# SAUSA300_0299 – TIGR01741 family protein, Staphylococcus aureus [A0A0H2XFU4]

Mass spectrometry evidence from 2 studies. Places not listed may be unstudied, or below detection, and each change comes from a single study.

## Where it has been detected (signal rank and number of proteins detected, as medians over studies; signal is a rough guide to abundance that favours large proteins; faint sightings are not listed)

cultured cells; #1100 of 1900 (1 study)

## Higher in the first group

growth in milk vs growth on BHI — Staphylococcus aureus JE2 (MRSA) cultures grown on agar — 2-fold (n=5)
growth in milk vs growth on bovine serum — Staphylococcus aureus JE2 (MRSA) cultures grown on agar — quantified only in Milk (n=5)

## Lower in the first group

6 µM L15 (5 h) vs DMSO — Staphylococcus aureus USA300 Lac (JE2) cells — 2.1-fold (n=4)